Title: Gallus gallus A0A1D5P000 HEAT repeat-containing protein 1

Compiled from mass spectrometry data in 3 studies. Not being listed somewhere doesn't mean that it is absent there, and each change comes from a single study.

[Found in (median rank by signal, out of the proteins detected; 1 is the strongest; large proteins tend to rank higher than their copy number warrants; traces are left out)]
chondrogenic micromass culture: no. 1800 of 5900 (1 study)
midbrain: no. 3000 of 5800 (1 study)
bursa of Fabricius (Gallus gallus with Reticuloendotheliosis virus): no. 3600 of 5600 (1 study)

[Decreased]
chondrogenic micromass cultures from chicken embryonic limb bud chondroprogenitor cells; day 15 vs day 1 of chondrogenic culture: 2.1x (n=3)
chondrogenic micromass cultures from chicken embryonic limb bud chondroprogenitor cells; day 6 vs day 1 of chondrogenic culture: 2.9x (n=3)